Bos taurus SUPT16H, FACT complex subunit [E1BNP8]

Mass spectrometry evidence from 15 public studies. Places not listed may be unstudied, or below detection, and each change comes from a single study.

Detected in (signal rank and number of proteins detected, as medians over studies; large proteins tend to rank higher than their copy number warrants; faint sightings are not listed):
peripheral blood lymphocytes: no. 200 of 1900 (1 study)
MDBK cells (Bos taurus with Caprine alphaherpesvirus 1): no. 330 of 3100 (1 study)
MDBK cells: no. 340 of 3100 (1 study)
blastocyst: no. 630 of 2200 (2 studies, 500 to 750)
testis: no. 1200 of 4400 (1 study)
arcuate nucleus: no. 1300 of 4300 (1 study)
endometrial epithelial cells: no. 990 of 1700 (1 study)
cumulus cells: no. 1100 of 2100 (1 study)
myoblasts: no. 1800 of 4800 (1 study)
rumen epithelium: no. 1400 of 3000 (1 study)
anterior pituitary: no. 1700 of 3800 (1 study)
submandibular gland: no. 1900 of 3100 (1 study)
granulosa cells: no. 2300 of 4100 (1 study)

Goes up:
blastocyst vs 8-12 cell stage, in pools of 4 in vivo-developed embryos from Holstein donor cows: quantified only in blastocyst (n=4)

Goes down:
conventional differentiation medium vs undifferentiated myoblasts in myoblast medium, in primary bovine myoblast lines derived from skeletal muscle and expanded in culture: 1.7x (n=2)

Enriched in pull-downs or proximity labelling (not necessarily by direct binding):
anti-alpha4s pull-down vs OX8 control antibody pull-down, in immunoprecipitates from bovine testis: 13x (n=4)